# VC_1158 – Uncharacterized protein, Vibrio cholerae

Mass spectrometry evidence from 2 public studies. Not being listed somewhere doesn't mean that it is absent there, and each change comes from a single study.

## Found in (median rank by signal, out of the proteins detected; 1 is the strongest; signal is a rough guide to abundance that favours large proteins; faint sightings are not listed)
  cultured cells | #500 of 2200 (1 study)

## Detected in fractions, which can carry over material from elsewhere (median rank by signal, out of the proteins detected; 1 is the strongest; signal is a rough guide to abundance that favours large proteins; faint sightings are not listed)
  cultured cells, membranes | #400 of 1700 (1 study)

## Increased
  rpoN knockout vs wild type [Vibrio cholerae cells]: 1.8× (n=4)
  luxO knockout vs wild type [Vibrio cholerae cells]: 1.6× (n=4)

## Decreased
  luxO and hapR double knockout vs luxO knockout [Vibrio cholerae cells]: 1.5× (n=4)